Angiopoietin-like 8 (Angptl8), Rattus norvegicus

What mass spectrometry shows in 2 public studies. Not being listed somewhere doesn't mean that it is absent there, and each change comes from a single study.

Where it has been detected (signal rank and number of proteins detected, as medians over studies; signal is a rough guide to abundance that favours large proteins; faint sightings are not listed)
  INS-1E cells	no. 4100 of 10000 (1 study)
  INS-1 cells	no. 3200 of 4600 (1 study)

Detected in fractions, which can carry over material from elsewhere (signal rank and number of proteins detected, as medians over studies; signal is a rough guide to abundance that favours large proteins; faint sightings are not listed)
  INS-1E cells, nucleus	no. 1800 of 9300 (1 study)

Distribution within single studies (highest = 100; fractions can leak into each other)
  fractions of INS-1E cells: nucleus 100, membranes 26, whole 25

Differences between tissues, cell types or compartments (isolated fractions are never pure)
  Rattus norvegicus INS-1E cells; nucleus vs total lysate: 3.7x higher (n=3)